Equus caballus MRPL46 (mitochondrial ribosomal protein L46)

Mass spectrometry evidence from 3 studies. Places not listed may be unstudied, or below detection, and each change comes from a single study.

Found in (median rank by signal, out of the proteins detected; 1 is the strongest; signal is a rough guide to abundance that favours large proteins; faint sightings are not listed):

  left ventricle: #1600 of 3600 (2 studies, 1500 to 1800)
  right ventricle: #2000 of 4600 (1 study)
  right atrium: #2100 of 3900 (2 studies, 1900 to 2300)
  left atrium: #1900 of 3100 (3 studies, 1700 to 2100)